# Mycobacterium tuberculosis Probable transcriptional regulatory protein (Probably TetR-family) (Rv3295)

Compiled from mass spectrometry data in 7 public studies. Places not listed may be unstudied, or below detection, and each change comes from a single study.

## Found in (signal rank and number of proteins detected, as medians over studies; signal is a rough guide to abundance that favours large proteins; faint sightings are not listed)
- cultured cells; rank 630 of 2000 (7 studies, 490 to 880)

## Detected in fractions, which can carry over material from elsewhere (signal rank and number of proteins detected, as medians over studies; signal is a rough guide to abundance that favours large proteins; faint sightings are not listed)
- cultured cells, culture medium; rank 21 of 780 (1 study)

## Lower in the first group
- corramycin (0.125x MIC, 5 d) vs DMSO [Mycobacterium tuberculosis H37Ra cells grown in 7H9 medium with OADC]: 2.1× (n=4)